## Felis catus SRP68 – Signal recognition particle subunit SRP68

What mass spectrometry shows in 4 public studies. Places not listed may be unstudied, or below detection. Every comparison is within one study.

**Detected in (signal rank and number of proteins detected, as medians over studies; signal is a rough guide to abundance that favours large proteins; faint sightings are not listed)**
* skeletal muscle: no. 870 of 2100 (1 study)
* blood serum: no. 1100 of 1600 (1 study)
* renal cortex: no. 1500 of 2600 (1 study)
* oocytes: no. 2100 of 3200 (1 study)